== Proteins in the 3,000 g pellet of Saccharomyces cerevisiae spheroplast lysate (rows 1–195 of 3919) ==

After the 1,000 g pellet was collected, the supernatant of lysed yeast spheroplasts was centrifuged at 3,000 g for 10 min. This pellet is one step in a differential centrifugation series used to map where proteins reside in unstressed cells grown on glucose.

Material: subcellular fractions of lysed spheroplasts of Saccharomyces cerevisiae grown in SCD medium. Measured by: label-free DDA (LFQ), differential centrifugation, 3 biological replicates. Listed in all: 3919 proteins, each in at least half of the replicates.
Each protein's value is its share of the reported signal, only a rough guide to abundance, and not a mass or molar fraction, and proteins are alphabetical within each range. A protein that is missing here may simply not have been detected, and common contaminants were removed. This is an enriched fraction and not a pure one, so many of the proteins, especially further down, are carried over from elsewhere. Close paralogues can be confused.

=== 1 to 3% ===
Gene name	Description	Usual location
ILV5	Ketol-acid reductoisomerase, mitochondrial	mitochondrion
PDC1	Pyruvate decarboxylase isozyme 1	cytoplasm and nucleus
PMA1/PMA2	Plasma membrane ATPase 1	cell membrane
TDH3	Glyceraldehyde-3-phosphate dehydrogenase 3	cytoplasm and mitochondrion
TEF1	Elongation factor 1-alpha	cytoplasm and cytoskeleton

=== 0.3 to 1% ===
Gene name	Description	Usual location
AAC1	ADP,ATP carrier protein 1	mitochondrion
ACO1	Aconitate hydratase, mitochondrial	mitochondrion and cytoplasm
ADH1	Alcohol dehydrogenase 1	cytoplasm
ATP1	ATP synthase subunit alpha, mitochondrial	mitochondrion
ATP2	ATP synthase subunit beta, mitochondrial	mitochondrion
BAT1	Branched-chain-amino-acid aminotransferase, mitochondrial	mitochondrion
CDC19	Pyruvate kinase 1	
ENO2	Enolase 2	cytoplasm
FBA1	Fructose-bisphosphate aldolase	
GAS1	1,3-beta-glucanosyltransferase GAS1	cell membrane and secreted
HSP10	10 kDa heat shock protein, mitochondrial	mitochondrion
HSP60	Heat shock protein 60, mitochondrial	mitochondrion
HTB2	Histone H2B.2	nucleus and chromosome
HYP2	Eukaryotic translation initiation factor 5A-1	cytoplasm
ILV2	Acetolactate synthase catalytic subunit, mitochondrial	mitochondrion
ILV3	Dihydroxy-acid dehydratase, mitochondrial	mitochondrion
ILV6	Acetolactate synthase small subunit, mitochondrial	mitochondrion
KAR2	Endoplasmic reticulum chaperone BiP	endoplasmic reticulum
MIR1	Mitochondrial phosphate carrier protein	mitochondrion
PDI1	Protein disulfide-isomerase	endoplasmic reticulum
PET9	ADP,ATP carrier protein 2	mitochondrion
PGK1	Phosphoglycerate kinase	cytoplasm and mitochondrion
POR1	Non-selective voltage-gated ion channel 1	mitochondrion
RPL13B	Large ribosomal subunit protein eL13B	cytoplasm
RPL17B	Large ribosomal subunit protein uL22B	cytoplasm
RPL1B/RPL1A	Large ribosomal subunit protein uL1B	cytoplasm
RPL20B/RPL20A	Large ribosomal subunit protein eL20B	cytoplasm
RPL26B	Large ribosomal subunit protein uL24B	cytoplasm
RPL3	Large ribosomal subunit protein uL3	cytoplasm
RPL31A	Large ribosomal subunit protein eL31A	cytoplasm
RPL4A	Large ribosomal subunit protein uL4A	cytoplasm and nucleus
RPL8B	Large ribosomal subunit protein eL8B	cytoplasm
RPS0B	Small ribosomal subunit protein uS2B	cytoplasm
RPS16B/RPS16A	Small ribosomal subunit protein uS9B	cytoplasm
RPS18B/RPS18A	Small ribosomal subunit protein uS13B	cytoplasm
RPS2	Small ribosomal subunit protein uS5	cytoplasm and nucleus
RPS27B/RPS27A	Small ribosomal subunit protein eS27B	cytoplasm
RPS3	Small ribosomal subunit protein uS3	cytoplasm
RPS31	Ubiquitin-ribosomal protein eS31 fusion protein	cytoplasm and nucleus
RPS7A	Small ribosomal subunit protein eS7A	cytoplasm and nucleus
RPS8B/RPS8A	Small ribosomal subunit protein eS8B	cytoplasm
SSA2	Heat shock protein SSA2	cytoplasm and secreted
SSB1	Ribosome-associated molecular chaperone SSB1	cytoplasm
SSC1	Import motor subunit, mitochondrial	mitochondrion
TY1B-PR1	Transposon Ty1-PR1 Gag-Pol polyprotein	cytoplasm and nucleus
YEF3	Elongation factor 3A	cytoplasm and cytosol
YHB1	Flavohemoprotein	cytoplasm
ZEO1	Protein ZEO1	cell membrane

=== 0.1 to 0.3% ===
Gene	Protein name	Usual location
ABF2	ARS-binding factor 2, mitochondrial	mitochondrion and nucleus
ACP1	Acyl carrier protein, mitochondrial	mitochondrion
ACT1	Actin	cytoplasm and cytoskeleton
ADH3	Alcohol dehydrogenase 3, mitochondrial	mitochondrion
AHP1	Peroxiredoxin AHP1	cytoplasm
ALD5	Aldehyde dehydrogenase 5, mitochondrial	mitochondrion
ARG5,6	Protein ARG5,6, mitochondrial	mitochondrion
ARG8	Acetylornithine aminotransferase, mitochondrial	mitochondrion
ASC1	Small ribosomal subunit protein RACK1	cytoplasm
ATP14	ATP synthase subunit H, mitochondrial	mitochondrion
ATP16	ATP synthase subunit delta, mitochondrial	mitochondrion
ATP3	ATP synthase subunit gamma, mitochondrial	mitochondrion
ATP4	ATP synthase subunit 4, mitochondrial	mitochondrion
ATP5	ATP synthase subunit 5, mitochondrial	mitochondrion
ATP7	ATP synthase subunit d, mitochondrial	mitochondrion
BMH1	Protein BMH1	
CCM1	Mitochondrial 15S rRNA processing factor CCM1	mitochondrion
CDS1	Phosphatidate cytidylyltransferase	endoplasmic reticulum and cytoplasmic vesicle
CIT1	Citrate synthase, mitochondrial	mitochondrion
COX4	Cytochrome c oxidase subunit 4, mitochondrial	mitochondrion
CPR3	Peptidyl-prolyl cis-trans isomerase C, mitochondrial	mitochondrion
DPM1	Dolichol-phosphate mannosyltransferase	endoplasmic reticulum
EFB1	Elongation factor 1-beta	
EFT1	Elongation factor 2	cytoplasm
ERG11	Lanosterol 14-alpha demethylase CYP51	endoplasmic reticulum
ERG2	C-8 sterol isomerase ERG2	endoplasmic reticulum
ERG6	Sterol 24-C-methyltransferase ERG6	microsome and mitochondrion
GGC1	Mitochondrial GTP/GDP carrier protein 1	mitochondrion
GPM1	Phosphoglycerate mutase 1	cytoplasm and mitochondrion
HEM1	5-aminolevulinate synthase, mitochondrial	mitochondrion
HHF1	Histone H4	nucleus and chromosome
HSC82	ATP-dependent molecular chaperone HSC82	cytoplasm and mitochondrion
HTA2/HTA1	Histone H2A.2	nucleus and chromosome
IDH1	Isocitrate dehydrogenase [NAD] subunit 1, mitochondrial	mitochondrion
IDH2	Isocitrate dehydrogenase [NAD] subunit 2, mitochondrial	mitochondrion
IDP1	Isocitrate dehydrogenase [NADP], mitochondrial	mitochondrion
IDP3/IDP2	Isocitrate dehydrogenase [NADP]	
ILV1	Threonine dehydratase, mitochondrial	mitochondrion
LAT1	Dihydrolipoyllysine-residue acetyltransferase component of pyruvate dehydrogenase complex, mitochondrial	mitochondrion
LEU4	2-isopropylmalate synthase	cytoplasm and mitochondrion
LEU9	2-isopropylmalate synthase 2, mitochondrial	mitochondrion
LPD1	Dihydrolipoyl dehydrogenase, mitochondrial	mitochondrion
LYS12	Homoisocitrate dehydrogenase, mitochondrial	mitochondrion
MAE1	NAD-dependent malic enzyme, mitochondrial	mitochondrion
MDH1	Malate dehydrogenase, mitochondrial	mitochondrion
MDJ1	DnaJ homolog 1, mitochondrial	mitochondrion
MIS1	C-1-tetrahydrofolate synthase, mitochondrial	mitochondrion
MMF1	Protein MMF1, mitochondrial	mitochondrion
MRH1	Protein MRH1	cell membrane and mitochondrion
NDE1	External NADH-ubiquinone oxidoreductase 1, mitochondrial	mitochondrion
NSI1	RNA polymerase I termination factor	nucleus and nucleolus
PAB1	Polyadenylate-binding protein, cytoplasmic and nuclear	cytoplasm and nucleus
PDA1	Pyruvate dehydrogenase E1 component subunit alpha, mitochondrial	mitochondrion
PDB1	Pyruvate dehydrogenase E1 component subunit beta, mitochondrial	mitochondrion
PGI1	Glucose-6-phosphate isomerase	cytoplasm and cytosol
PHO88	SRP-independent targeting protein 3	endoplasmic reticulum and mitochondrion
PIL1	Sphingolipid long chain base-responsive protein PIL1	lipid droplet
PYK2	Pyruvate kinase 2	
QCR2	Cytochrome b-c1 complex subunit 2, mitochondrial	mitochondrion
QCR7	Cytochrome b-c1 complex subunit 7, mitochondrial	mitochondrion
RIM1	Single-stranded DNA-binding protein RIM1, mitochondrial	mitochondrion
RIP1	Cytochrome b-c1 complex subunit Rieske, mitochondrial	mitochondrion
RPL10	Large ribosomal subunit protein uL16	cytoplasm
RPL11A	Large ribosomal subunit protein uL5A	cytoplasm and nucleus
RPL12B/RPL12A	Large ribosomal subunit protein uL11B	cytoplasm
RPL14B/RPL14A	Large ribosomal subunit protein eL14B	cytoplasm
RPL15A	Large ribosomal subunit protein eL15A	cytoplasm
RPL16B	Large ribosomal subunit protein uL13B	cytoplasm
RPL18B/RPL18A	Large ribosomal subunit protein eL18B	cytoplasm
RPL19B/RPL19A	Large ribosomal subunit protein eL19	cytoplasm
RPL21A	Large ribosomal subunit protein eL21A	cytoplasm
RPL22A	Large ribosomal subunit protein eL22A	cytoplasm
RPL23B/RPL23A	Large ribosomal subunit protein uL14B	cytoplasm
RPL25	Large ribosomal subunit protein uL23	cytoplasm
RPL27A/RPL27B	Large ribosomal subunit protein eL27A	cytoplasm
RPL28	Large ribosomal subunit protein uL15	cytoplasm
RPL2B/RPL2A	Large ribosomal subunit protein uL2B	cytoplasm
RPL30	Large ribosomal subunit protein eL30	cytoplasm
RPL32	Large ribosomal subunit protein eL32	cytoplasm
RPL33A	Large ribosomal subunit protein eL33A	cytoplasm
RPL34A/RPL34B	Large ribosomal subunit protein eL34A	cytoplasm
RPL35B/RPL35A	Large ribosomal subunit protein uL29B	cytoplasm
RPL36B	Large ribosomal subunit protein eL36B	cytoplasm
RPL38	Large ribosomal subunit protein eL38	cytoplasm
RPL42B/RPL42A	Large ribosomal subunit protein eL42B	cytoplasm
RPL5	Large ribosomal subunit protein uL18	cytoplasm and nucleus
RPL6B	Large ribosomal subunit protein eL6B	cytoplasm
RPL7A	Large ribosomal subunit protein uL30A	cytoplasm
RPL7B	Large ribosomal subunit protein uL30B	cytoplasm
RPL9A	Large ribosomal subunit protein uL6A	cytoplasm
RPP0	Large ribosomal subunit protein uL10	cytoplasm
RPP1A	Large ribosomal subunit protein P1A	cytoplasm
RPP2A	Large ribosomal subunit protein P2A	cytoplasm
RPP2B	Large ribosomal subunit protein P2B	cytoplasm
RPS10A/RPS10B	Small ribosomal subunit protein eS10A	cytoplasm
RPS11B/RPS11A	Small ribosomal subunit protein uS17B	cytoplasm
RPS12	Small ribosomal subunit protein eS12	cytoplasm
RPS13	Small ribosomal subunit protein uS15	cytoplasm
RPS14A	Small ribosomal subunit protein uS11A	cytoplasm and nucleus
RPS15	Small ribosomal subunit protein uS19	cytoplasm
RPS17B/RPS17A	Small ribosomal subunit protein eS17B	cytoplasm
RPS19B/RPS19A	Small ribosomal subunit protein eS19B	cytoplasm
RPS1A	Small ribosomal subunit protein eS1A	cytoplasm
RPS1B	Small ribosomal subunit protein eS1B	cytoplasm
RPS20	Small ribosomal subunit protein uS10	cytoplasm
RPS21B	Small ribosomal subunit protein eS21B	cytoplasm
RPS22B/RPS22A	Small ribosomal subunit protein uS8B	cytoplasm
RPS23B/RPS23A	Small ribosomal subunit protein uS12B	cytoplasm
RPS24B/RPS24A	Small ribosomal subunit protein eS24B	cytoplasm
RPS25A/RPS25B	Small ribosomal subunit protein eS25A	cytoplasm
RPS26A	Small ribosomal subunit protein eS26A	cytoplasm
RPS28B	Small ribosomal subunit protein eS28B	cytoplasm
RPS29B	Small ribosomal subunit protein uS14B	cytoplasm
RPS30B/RPS30A	Small ribosomal subunit protein eS30B	cytoplasm
RPS4B/RPS4A	Small ribosomal subunit protein eS4B	cytoplasm
RPS5	Small ribosomal subunit protein uS7	cytoplasm
RPS6B/RPS6A	Small ribosomal subunit protein eS6B	cytoplasm and nucleus
RPS9B	Small ribosomal subunit protein uS4B	cytoplasm and nucleus
RTN1	Reticulon-like protein 1	endoplasmic reticulum
SAH1	Adenosylhomocysteinase	
SBP1	Single-stranded nucleic acid-binding protein	cytoplasm and nucleus
SCS2	Vesicle-associated membrane protein-associated protein SCS2	endoplasmic reticulum and nucleus
SHM1	Serine hydroxymethyltransferase, mitochondrial	mitochondrion
SSS1	Protein transport protein SSS1	endoplasmic reticulum
STM1	Suppressor protein STM1	cytoplasm and nucleus
TDH2	Glyceraldehyde-3-phosphate dehydrogenase 2	cytoplasm
TEF4	Elongation factor 1-gamma 2	cytoplasm
TIF1	ATP-dependent RNA helicase eIF4A	cytoplasm
TIM23	Mitochondrial import inner membrane translocase subunit TIM23	mitochondrion
TIM9	Mitochondrial import inner membrane translocase subunit TIM9	mitochondrion
TMA19	Translationally-controlled tumor protein homolog	cytoplasm and cytoskeleton
TOM20	Mitochondrial import receptor subunit TOM20	mitochondrion
TOM22	Mitochondrial import receptor subunit TOM22	mitochondrion
TOM40	Mitochondrial import receptor subunit TOM40	mitochondrion
TOM70	Mitochondrial import receptor subunit TOM70	mitochondrion
TPI1	Triosephosphate isomerase	
TSC13	Very-long-chain enoyl-CoA reductase	endoplasmic reticulum
TUF1	Elongation factor Tu, mitochondrial	mitochondrion
VMA1	V-type proton ATPase catalytic subunit A	vacuole
VPH1	V-type proton ATPase subunit a, vacuolar isoform	vacuole
YDJ1	Mitochondrial protein import protein MAS5	cytoplasm and perinuclear region
YHM2	Citrate/oxoglutarate carrier protein	mitochondrion

Mitochondrial proteins are well represented: matrix enzymes of branched-chain amino acid synthesis (ILV5, ILV3, ILV2, ILV6, BAT1), aconitase ACO1, the chaperonins HSP60 and HSP10, and inner-membrane carriers PET9, AAC1 and MIR1. Plasma membrane ATPase and abundant cytosolic proteins are also present in this partial enrichment.